A0A3B6PG11 – Uncharacterized protein, Triticum aestivum

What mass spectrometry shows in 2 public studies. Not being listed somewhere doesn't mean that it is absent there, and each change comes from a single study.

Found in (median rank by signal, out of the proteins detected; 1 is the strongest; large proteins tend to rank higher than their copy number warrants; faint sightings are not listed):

leaf — #1700 of 4100 (1 study)
root — #3000 of 6100 (1 study)

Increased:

leaves of hydroponically grown wheat seedlings (cultivar Leningradskaya 6); drought (20% PEG-6000, 8 days) vs control: 1.4-fold (n=3)